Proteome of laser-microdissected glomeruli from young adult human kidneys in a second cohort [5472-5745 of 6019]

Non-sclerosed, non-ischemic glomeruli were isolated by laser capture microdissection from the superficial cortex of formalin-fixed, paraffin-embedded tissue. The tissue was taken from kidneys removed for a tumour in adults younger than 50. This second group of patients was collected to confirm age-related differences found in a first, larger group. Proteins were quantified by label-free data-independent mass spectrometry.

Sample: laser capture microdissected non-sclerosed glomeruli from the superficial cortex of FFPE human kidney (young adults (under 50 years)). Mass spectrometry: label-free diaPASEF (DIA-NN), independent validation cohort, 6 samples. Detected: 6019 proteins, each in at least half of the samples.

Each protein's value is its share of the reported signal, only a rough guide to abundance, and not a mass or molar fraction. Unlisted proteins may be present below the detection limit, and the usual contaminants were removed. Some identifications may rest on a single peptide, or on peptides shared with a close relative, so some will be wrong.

rank,gene,accession,protein,abundance (ppm),found in
5472,GTPBP6,O43824,Putative GTP-binding protein 6,8.5,6/6
5473,ANXA13,P27216,Annexin A13,8.5,3/6
5474,PDCL3,Q9H2J4,Phosducin-like protein 3,8.5,4/6
5475,MAP2K7,O14733,Dual specificity mitogen-activated protein kinase kinase 7,8.5,6/6
5476,LEPROT,O15243,Leptin receptor gene-related protein,8.5,6/6
5477,PPM1L,Q5SGD2,Protein phosphatase 1L,8.4,6/6
5478,PNO1,Q9NRX1,RNA-binding protein PNO1,8.4,6/6
5479,AZI2,Q9H6S1,5-azacytidine-induced protein 2,8.4,4/6
5480,SAMD9,Q5K651,Sterile alpha motif domain-containing protein 9,8.4,6/6
5481,SH3RF1,Q7Z6J0,E3 ubiquitin-protein ligase SH3RF1,8.4,4/6
5482,SDHAF2,Q9NX18,"Succinate dehydrogenase assembly factor 2, mitochondrial",8.4,5/6
5483,TMED2,Q15363,Transmembrane emp24 domain-containing protein 2,8.4,6/6
5484,PPP2R1B,P30154,Serine/threonine-protein phosphatase 2A 65 kDa regulatory subunit A beta isoform,8.4,6/6
5485,SQSTM1,Q13501,Sequestosome-1,8.4,6/6
5486,RNASEL,Q05823,2-5A-dependent ribonuclease,8.4,5/6
5487,DMXL2,Q8TDJ6,DmX-like protein 2,8.3,5/6
5488,NHLRC3,Q5JS37,NHL repeat-containing protein 3,8.3,6/6
5489,TRPC3,Q13507,Short transient receptor potential channel 3,8.3,5/6
5490,BOP1,Q14137,Ribosome biogenesis protein BOP1,8.3,6/6
5491,DAXX,Q9UER7,Death domain-associated protein 6,8.3,6/6
5492,NOS1AP,O75052,Carboxyl-terminal PDZ ligand of neuronal nitric oxide synthase protein,8.3,6/6
5493,GNPTG,Q9UJJ9,N-acetylglucosamine-1-phosphotransferase subunit gamma,8.3,4/6
5494,GATC,O43716,"Glutamyl-tRNA(Gln) amidotransferase subunit C, mitochondrial",8.2,5/6
5495,PTMS,P20962,Parathymosin,8.2,4/6
5496,SNUPN,O95149,Snurportin-1,8.2,4/6
5497,ACMSD,Q8TDX5,2-amino-3-carboxymuconate-6-semialdehyde decarboxylase,8.2,4/6
5498,FAM89A,Q96GI7,Protein FAM89A,8.2,4/6
5499,TXNL4A,P83876,Thioredoxin-like protein 4A,8.2,4/6
5500,MAP3K7,O43318,Mitogen-activated protein kinase kinase kinase 7,8.2,5/6
5501,MRPS30,Q9NP92,Large ribosomal subunit protein mL65,8.2,5/6
5502,ASAP2,O43150,"Arf-GAP with SH3 domain, ANK repeat and PH domain-containing protein 2",8.2,6/6
5503,PEX26,Q7Z412,Peroxisome assembly protein 26,8.1,4/6
5504,CDC26,Q8NHZ8,Anaphase-promoting complex subunit CDC26,8.1,6/6
5505,SLC39A6,Q13433,Zinc transporter ZIP6,8.1,5/6
5506,SUMO3,P55854,Small ubiquitin-related modifier 3,8.1,5/6
5507,APIP,Q96GX9,Methylthioribulose-1-phosphate dehydratase,8.1,4/6
5508,ELP6,Q0PNE2,Elongator complex protein 6,8.1,6/6
5509,CPA4,Q9UI42,Carboxypeptidase A4,8,3/6
5510,C1orf174,Q8IYL3,UPF0688 protein C1orf174,8,5/6
5511,HFE,Q30201,Hereditary hemochromatosis protein,8,5/6
5512,OXSM,Q9NWU1,"3-oxoacyl-[acyl-carrier-protein] synthase, mitochondrial",8,5/6
5513,PEX6,Q13608,Peroxisomal ATPase PEX6,8,4/6
5514,MPP7,Q5T2T1,MAGUK p55 subfamily member 7,8,5/6
5515,STBD1,O95210,Starch-binding domain-containing protein 1,7.9,5/6
5516,YJU2,Q9BW85,Splicing factor YJU2,7.9,4/6
5517,RAB15,P59190,Ras-related protein Rab-15,7.9,5/6
5518,DNMT3A,Q9Y6K1,DNA (cytosine-5)-methyltransferase 3A,7.9,4/6
5519,GAB1,Q13480,GRB2-associated-binding protein 1,7.9,4/6
5520,STK3,Q13188,Serine/threonine-protein kinase 3,7.9,5/6
5521,INTS11,Q5TA45,Integrator complex subunit 11,7.9,6/6
5522,SYNJ1,O43426,Synaptojanin-1,7.8,4/6
5523,EXOSC8,Q96B26,Exosome complex component RRP43,7.8,5/6
5524,CA3,P07451,Carbonic anhydrase 3,7.8,4/6
5525,CA5B,Q9Y2D0,"Carbonic anhydrase 5B, mitochondrial",7.8,5/6
5526,EXOSC7,Q15024,Exosome complex component RRP42,7.8,5/6
5527,CHURC1,Q8WUH1,Protein Churchill,7.8,3/6
5528,TOR1B,O14657,Torsin-1B,7.8,4/6
5529,DOCK8,Q8NF50,Dedicator of cytokinesis protein 8,7.8,4/6
5530,CTH,P32929,Cystathionine gamma-lyase,7.8,4/6
5531,MED18,Q9BUE0,Mediator of RNA polymerase II transcription subunit 18,7.8,6/6
5532,RAB28,P51157,Ras-related protein Rab-28,7.8,6/6
5533,ATP8A1,Q9Y2Q0,Phospholipid-transporting ATPase IA,7.8,4/6
5534,ACSL5,Q9ULC5,Long-chain-fatty-acid--CoA ligase 5,7.7,4/6
5535,ITPR2,Q14571,"Inositol 1,4,5-trisphosphate-gated calcium channel ITPR2",7.7,4/6
5536,MRPL14,Q6P1L8,Large ribosomal subunit protein uL14m,7.7,6/6
5537,ABL1,P00519,Tyrosine-protein kinase ABL1,7.7,6/6
5538,USHBP1,Q8N6Y0,Harmonin-binding protein USHBP1,7.7,4/6
5539,PRNP,P04156,Major prion protein,7.7,6/6
5540,ZNFX1,Q9P2E3,NFX1-type zinc finger-containing protein 1,7.7,6/6
5541,PHF8,Q9UPP1,Histone lysine demethylase PHF8,7.6,4/6
5542,MAST4,O15021,Microtubule-associated serine/threonine-protein kinase 4,7.6,6/6
5543,USF1,P22415,Upstream stimulatory factor 1,7.6,4/6
5544,EMILIN2,Q9BXX0,EMILIN-2,7.6,5/6
5545,LMOD1,P29536,Leiomodin-1,7.6,5/6
5546,GNPNAT1,Q96EK6,Glucosamine 6-phosphate N-acetyltransferase,7.6,5/6
5547,HAUS5,O94927,HAUS augmin-like complex subunit 5,7.6,4/6
5548,RNF114,Q9Y508,E3 ubiquitin-protein ligase RNF114,7.6,6/6
5549,THOC3,Q96J01,THO complex subunit 3,7.6,5/6
5550,GRK5,P34947,G protein-coupled receptor kinase 5,7.6,5/6
5551,CFAP410,O43822,Cilia- and flagella-associated protein 410,7.6,4/6
5552,TEX10,Q9NXF1,Testis-expressed protein 10,7.6,6/6
5553,CNKSR3,Q6P9H4,Connector enhancer of kinase suppressor of ras 3,7.5,4/6
5554,TASOR,Q9UK61,Protein TASOR,7.5,4/6
5555,CEACAM8,P31997,Cell adhesion molecule CEACAM8,7.5,4/6
5556,CDHR2,Q9BYE9,Cadherin-related family member 2,7.5,3/6
5557,GADD45GIP1,Q8TAE8,Large ribosomal subunit protein mL64,7.4,5/6
5558,RIOX1,Q9H6W3,Ribosomal oxygenase 1,7.4,4/6
5559,SEMA6A,Q9H2E6,Semaphorin-6A,7.4,4/6
5560,HDAC3,O15379,Histone deacetylase 3,7.4,6/6
5561,PLA2G4C,Q9UP65,Cytosolic phospholipase A2 gamma,7.4,4/6
5562,TSPAN1,O60635,Tetraspanin-1,7.4,3/6
5563,LRMDA,Q9H2I8,Leucine-rich melanocyte differentiation-associated protein,7.4,4/6
5564,NCF1B,A6NI72,Putative neutrophil cytosol factor 1B,7.4,4/6
5565,WAC,Q9BTA9,WW domain-containing adapter protein with coiled-coil,7.4,6/6
5566,UBE2B,P63146,Ubiquitin-conjugating enzyme E2 B,7.4,3/6
5567,SEPHS2,Q99611,"Selenide, water dikinase 2",7.4,5/6
5568,PYROXD2,Q8N2H3,Pyridine nucleotide-disulfide oxidoreductase domain-containing protein 2,7.4,3/6
5569,BUD13,Q9BRD0,BUD13 homolog,7.4,4/6
5570,OLFML3,Q9NRN5,Olfactomedin-like protein 3,7.3,5/6
5571,RRP12,Q5JTH9,RRP12-like protein,7.3,4/6
5572,CCDC86,Q9H6F5,Coiled-coil domain-containing protein 86,7.3,6/6
5573,CHORDC1,Q9UHD1,Cysteine and histidine-rich domain-containing protein 1,7.3,6/6
5574,SFRP1,Q8N474,Secreted frizzled-related protein 1,7.3,5/6
5575,ALOX5AP,P20292,Arachidonate 5-lipoxygenase-activating protein,7.3,3/6
5576,PTGER4,P35408,Prostaglandin E2 receptor EP4 subtype,7.3,6/6
5577,PCOLCE2,Q9UKZ9,Procollagen C-endopeptidase enhancer 2,7.3,5/6
5578,LBH,Q53QV2,Protein LBH,7.3,6/6
5579,SP3,Q02447,Transcription factor Sp3,7.3,6/6
5580,COMMD6,Q7Z4G1,COMM domain-containing protein 6,7.3,4/6
5581,B3GLCT,Q6Y288,"Beta-1,3-glucosyltransferase",7.3,5/6
5582,FCER1G,P30273,High affinity immunoglobulin epsilon receptor subunit gamma,7.3,4/6
5583,SCRN3,Q0VDG4,Secernin-3,7.2,5/6
5584,CHD8,Q9HCK8,Chromodomain-helicase-DNA-binding protein 8,7.2,4/6
5585,RNASE7,Q9H1E1,Ribonuclease 7,7.2,3/6
5586,MCM6,Q14566,DNA replication licensing factor MCM6,7.2,3/6
5587,ZMYND8,Q9ULU4,MYND-type zinc finger-containing chromatin reader ZMYND8,7.2,5/6
5588,MYH13,Q9UKX3,Myosin-13,7.2,3/6
5589,MRPS18B,Q9Y676,Small ribosomal subunit protein mS40,7.2,4/6
5590,CRNN,Q9UBG3,Cornulin,7.2,4/6
5591,IGLV8-61,A0A075B6I0,Immunoglobulin lambda variable 8-61,7.2,3/6
5592,RAB43,Q86YS6,Ras-related protein Rab-43,7.1,3/6
5593,NCCRP1,Q6ZVX7,F-box only protein 50,7.1,3/6
5594,ZC3H7A,Q8IWR0,Zinc finger CCCH domain-containing protein 7A,7.1,5/6
5595,ADARB1,P78563,Double-stranded RNA-specific editase 1,7.1,5/6
5596,TTC36,A6NLP5,Tetratricopeptide repeat protein 36,7.1,3/6
5597,TFE3,P19532,Transcription factor E3,7.1,6/6
5598,SERPINA12,Q8IW75,Serpin A12,7.1,3/6
5599,ZFX,P17010,Zinc finger X-chromosomal protein,7.1,4/6
5600,RANGRF,Q9HD47,Ran guanine nucleotide release factor,7.1,6/6
5601,MTHFR,P42898,Methylenetetrahydrofolate reductase (NADPH),7.1,4/6
5602,ALG11,Q2TAA5,"GDP-Man:Man(3)GlcNAc(2)-PP-Dol alpha-1,2-mannosyltransferase",7.1,5/6
5603,RFXAP,O00287,Regulatory factor X-associated protein,7.1,5/6
5604,SLC6A13,Q9NSD5,Sodium- and chloride-dependent GABA transporter 2,7.1,4/6
5605,TEAD1,P28347,Transcriptional enhancer factor TEF-1,7,5/6
5606,C1orf50,Q9BV19,Uncharacterized protein C1orf50,7,4/6
5607,SH3BP1,Q9Y3L3,SH3 domain-binding protein 1,7,5/6
5608,PPIC,P45877,Peptidyl-prolyl cis-trans isomerase C,7,6/6
5609,EXOSC2,Q13868,Exosome complex component RRP4,7,3/6
5610,TIMM9,Q9Y5J7,Mitochondrial import inner membrane translocase subunit Tim9,7,6/6
5611,C19orf25,Q9UFG5,UPF0449 protein C19orf25,7,4/6
5612,RGS3,P49796,Regulator of G-protein signaling 3,7,5/6
5613,HACL1,Q9UJ83,2-hydroxyacyl-CoA lyase 1,7,3/6
5614,STXBP4,Q6ZWJ1,Syntaxin-binding protein 4,7,6/6
5615,MAN1C1,Q9NR34,"Mannosyl-oligosaccharide 1,2-alpha-mannosidase IC",7,4/6
5616,QSOX2,Q6ZRP7,Sulfhydryl oxidase 2,6.9,4/6
5617,IFT20,Q8IY31,Intraflagellar transport protein 20 homolog,6.9,6/6
5618,CRABP1,P29762,Cellular retinoic acid-binding protein 1,6.9,5/6
5619,PEX10,O60683,Peroxisome biogenesis factor 10,6.9,6/6
5620,WARS2,Q9UGM6,"Tryptophan--tRNA ligase, mitochondrial",6.9,4/6
5621,ATF7,P17544,Cyclic AMP-dependent transcription factor ATF-7,6.9,6/6
5622,SUSD2,Q9UGT4,Sushi domain-containing protein 2,6.9,4/6
5623,CCDC88A,Q3V6T2,Girdin,6.8,4/6
5624,REL,Q04864,Proto-oncogene c-Rel,6.8,5/6
5625,HECTD4,Q9Y4D8,Probable E3 ubiquitin-protein ligase HECTD4,6.8,5/6
5626,LOXL2,Q9Y4K0,Lysyl oxidase homolog 2,6.8,5/6
5627,MIS12,Q9H081,Protein MIS12 homolog,6.7,3/6
5628,NOL7,Q9UMY1,U3 small nucleolar RNA-associated protein NOL7,6.7,4/6
5629,RUSF1,Q96GQ5,RUS family member 1,6.7,3/6
5630,MZB1,Q8WU39,Marginal zone B- and B1-cell-specific protein,6.7,3/6
5631,RPP30,P78346,Ribonuclease P protein subunit p30,6.7,4/6
5632,ZNF362,Q5T0B9,Zinc finger protein 362,6.7,5/6
5633,FAM177A1,Q8N128,Protein FAM177A1,6.7,6/6
5634,RBM22,Q9NW64,Pre-mRNA-splicing factor RBM22,6.7,3/6
5635,MICALL2,Q8IY33,MICAL-like protein 2,6.7,5/6
5636,SGTB,Q96EQ0,Small glutamine-rich tetratricopeptide repeat-containing protein beta,6.7,4/6
5637,PARP12,Q9H0J9,Protein mono-ADP-ribosyltransferase PARP12,6.7,5/6
5638,MYO1G,B0I1T2,Unconventional myosin-Ig,6.6,4/6
5639,RRP1,P56182,Ribosomal RNA processing protein 1 homolog A,6.6,3/6
5640,RAB32,Q13637,Ras-related protein Rab-32,6.6,4/6
5641,PNMA2,Q9UL42,Paraneoplastic antigen Ma2,6.6,5/6
5642,TRIM65,Q6PJ69,E3 ubiquitin-protein ligase TRIM65,6.6,4/6
5643,DNAJA4,Q8WW22,DnaJ homolog subfamily A member 4,6.6,6/6
5644,GP9,P14770,Platelet glycoprotein IX,6.6,4/6
5645,BMP2K,Q9NSY1,BMP-2-inducible protein kinase,6.6,5/6
5646,WIZ,O95785,Protein Wiz,6.5,4/6
5647,DNAJC2,Q99543,DnaJ homolog subfamily C member 2,6.5,5/6
5648,COG8,Q96MW5,Conserved oligomeric Golgi complex subunit 8,6.5,6/6
5649,ERGIC2,Q96RQ1,Endoplasmic reticulum-Golgi intermediate compartment protein 2,6.5,6/6
5650,SLC2A5,P22732,"Solute carrier family 2, facilitated glucose transporter member 5",6.5,5/6
5651,THNSL2,Q86YJ6,Threonine synthase-like 2,6.5,3/6
5652,RNASEH2C,Q8TDP1,Ribonuclease H2 subunit C,6.5,3/6
5653,UBE2Z,Q9H832,Ubiquitin-conjugating enzyme E2 Z,6.5,4/6
5654,LRP10,Q7Z4F1,Low-density lipoprotein receptor-related protein 10,6.5,5/6
5655,MUSTN1,Q8IVN3,Musculoskeletal embryonic nuclear protein 1,6.5,6/6
5656,FAM83H,Q6ZRV2,Protein FAM83H,6.5,6/6
5657,BRAF,P15056,Serine/threonine-protein kinase B-raf,6.4,4/6
5658,PRAP1,Q96NZ9,Proline-rich acidic protein 1,6.4,6/6
5659,MMRN1,Q13201,Multimerin-1,6.4,4/6
5660,MT1H,P80294,Metallothionein-1H,6.4,4/6
5661,PAM16,Q9Y3D7,Mitochondrial import inner membrane translocase subunit TIM16,6.4,6/6
5662,EPB41L4A,Q9HCS5,Band 4.1-like protein 4A,6.4,3/6
5663,MORC3,Q14149,MORC family CW-type zinc finger protein 3,6.4,3/6
5664,PREX1,Q8TCU6,"Phosphatidylinositol 3,4,5-trisphosphate-dependent Rac exchanger 1 protein",6.3,5/6
5665,ZYG11B,Q9C0D3,Protein zyg-11 homolog B,6.3,4/6
5666,INTS6,Q9UL03,Integrator complex subunit 6,6.3,4/6
5667,KIF1C,O43896,Kinesin-like protein KIF1C,6.3,5/6
5668,SLC25A35,Q3KQZ1,Solute carrier family 25 member 35,6.3,3/6
5669,WDR70,Q9NW82,WD repeat-containing protein 70,6.3,5/6
5670,SPINK5,Q9NQ38,Serine protease inhibitor Kazal-type 5,6.3,3/6
5671,IGKV6D-21,A0A0A0MT36,Immunoglobulin kappa variable 6D-21,6.3,3/6
5672,KIFBP,Q96EK5,KIF-binding protein,6.3,5/6
5673,FKBPL,Q9UIM3,FK506-binding protein-like,6.3,4/6
5674,CLN6,Q9NWW5,Ceroid-lipofuscinosis neuronal protein 6,6.3,5/6
5675,DNASE1L3,Q13609,Deoxyribonuclease gamma,6.3,3/6
5676,UBL5,Q9BZL1,Ubiquitin-like protein 5,6.3,6/6
5677,FMO5,P49326,Flavin-containing monooxygenase 5,6.3,3/6
5678,PTX3,P26022,Pentraxin-related protein PTX3,6.2,4/6
5679,CALML4,Q96GE6,Calmodulin-like protein 4,6.2,5/6
5680,FGR,P09769,Tyrosine-protein kinase Fgr,6.2,4/6
5681,ESPN,B1AK53,Espin,6.2,3/6
5682,ABCC2,Q92887,ATP-binding cassette sub-family C member 2,6.2,3/6
5683,HOOK1,Q9UJC3,Protein Hook homolog 1,6.2,3/6
5684,RILP,Q96NA2,Rab-interacting lysosomal protein,6.2,4/6
5685,IGHV3-15,A0A0B4J1V0,Immunoglobulin heavy variable 3-15,6.2,4/6
5686,DEGS1,O15121,Sphingolipid delta(4)-desaturase DES1,6.2,5/6
5687,YTHDC2,Q9H6S0,3'-5' RNA helicase YTHDC2,6.2,3/6
5688,FBXL18,Q96ME1,F-box/LRR-repeat protein 18,6.2,6/6
5689,SIPA1L1,O43166,Signal-induced proliferation-associated 1-like protein 1,6.2,5/6
5690,MPHOSPH8,Q99549,M-phase phosphoprotein 8,6.2,6/6
5691,SMN1,Q16637,Survival motor neuron protein,6.1,6/6
5692,UBE2L6,O14933,Ubiquitin/ISG15-conjugating enzyme E2 L6,6.1,3/6
5693,PPWD1,Q96BP3,Peptidylprolyl isomerase domain and WD repeat-containing protein 1,6.1,6/6
5694,PTGS1,P23219,Prostaglandin G/H synthase 1,6.1,3/6
5695,MLST8,Q9BVC4,Target of rapamycin complex subunit LST8,6.1,3/6
5696,HECA,Q9UBI9,Headcase protein homolog,6.1,4/6
5697,ENPP2,Q13822,Autotaxin,6.1,4/6
5698,PNPLA2,Q96AD5,Patatin-like phospholipase domain-containing protein 2,6.1,3/6
5699,NLE1,Q9NVX2,Notchless protein homolog 1,6.1,4/6
5700,PLCB1,Q9NQ66,"1-phosphatidylinositol 4,5-bisphosphate phosphodiesterase beta-1",6,4/6
5701,CMTM7,Q96FZ5,CKLF-like MARVEL transmembrane domain-containing protein 7,6,3/6
5702,ACOT11,Q8WXI4,Acyl-coenzyme A thioesterase 11,6,3/6
5703,AKTIP,Q9H8T0,AKT-interacting protein,6,4/6
5704,PARS2,Q7L3T8,"Probable proline--tRNA ligase, mitochondrial",6,3/6
5705,TFIP11,Q9UBB9,Tuftelin-interacting protein 11,6,5/6
5706,PRRC2B,Q5JSZ5,Protein PRRC2B,6,6/6
5707,DNAAF10,Q96MX6,Dynein axonemal assembly factor 10,6,6/6
5708,PAM,P19021,Peptidyl-glycine alpha-amidating monooxygenase,5.9,3/6
5709,AFG1L,Q8WV93,AFG1-like ATPase,5.9,3/6
5710,MDC1,Q14676,Mediator of DNA damage checkpoint protein 1,5.9,4/6
5711,VAMP4,O75379,Vesicle-associated membrane protein 4,5.9,6/6
5712,INTS7,Q9NVH2,Integrator complex subunit 7,5.9,6/6
5713,KBTBD3,Q8NAB2,Kelch repeat and BTB domain-containing protein 3,5.9,5/6
5714,HCFC2,Q9Y5Z7,Host cell factor 2,5.9,6/6
5715,DNAJC17,Q9NVM6,DnaJ homolog subfamily C member 17,5.8,3/6
5716,DOK2,O60496,Docking protein 2,5.8,5/6
5717,LRRC58,Q96CX6,Leucine-rich repeat-containing protein 58,5.8,4/6
5718,ORMDL3,Q8N138,ORM1-like protein 3,5.8,6/6
5719,MTMR3,Q13615,"Phosphatidylinositol-3,5-bisphosphate 3-phosphatase MTMR3",5.8,6/6
5720,SPPL2A,Q8TCT8,Signal peptide peptidase-like 2A,5.8,5/6
5721,RTN1,Q16799,Reticulon-1,5.8,4/6
5722,GDPD3,Q7L5L3,Lysophospholipase D GDPD3,5.8,3/6
5723,MUC13,Q9H3R2,Mucin-13,5.8,3/6
5724,C7orf25,Q9BPX7,UPF0415 protein C7orf25,5.8,4/6
5725,CEP44,Q9C0F1,Centrosomal protein of 44 kDa,5.8,5/6
5726,ABCB6,Q9NP58,ATP-binding cassette sub-family B member 6,5.8,4/6
5727,SUN3,Q8TAQ9,SUN domain-containing protein 3,5.7,3/6
5728,PROM1,O43490,Prominin-1,5.7,3/6
5729,IGHV2-70D,A0A0C4DH43,Immunoglobulin heavy variable 2-70D,5.7,3/6
5730,LSM12,Q3MHD2,Protein LSM12,5.7,3/6
5731,FHIP1B,Q8N612,FHF complex subunit HOOK-interacting protein 1B,5.7,3/6
5732,PAN2,Q504Q3,PAN2-PAN3 deadenylation complex catalytic subunit PAN2,5.7,6/6
5733,ARHGAP6,O43182,Rho GTPase-activating protein 6,5.7,3/6
5734,CCBE1,Q6UXH8,Collagen and calcium-binding EGF domain-containing protein 1,5.7,3/6
5735,CEP250,Q9BV73,Centrosome-associated protein CEP250,5.7,5/6
5736,FBXO3,Q9UK99,F-box only protein 3,5.7,6/6
5737,ADAM15,Q13444,Disintegrin and metalloproteinase domain-containing protein 15,5.7,3/6
5738,ACP6,Q9NPH0,Lysophosphatidic acid phosphatase type 6,5.7,6/6
5739,NDUFAF1,Q9Y375,"Complex I intermediate-associated protein 30, mitochondrial",5.7,3/6
5740,MLH1,P40692,DNA mismatch repair protein Mlh1,5.6,5/6
5741,DHCR7,Q9UBM7,7-dehydrocholesterol reductase,5.6,4/6
5742,DCTPP1,Q9H773,dCTP pyrophosphatase 1,5.6,3/6
5743,NOLC1,Q14978,Nucleolar and coiled-body phosphoprotein 1,5.6,4/6
5744,ZMYND11,Q15326,Zinc finger MYND domain-containing protein 11,5.6,4/6
5745,TMEM88,Q6PEY1,Transmembrane protein 88,5.6,3/6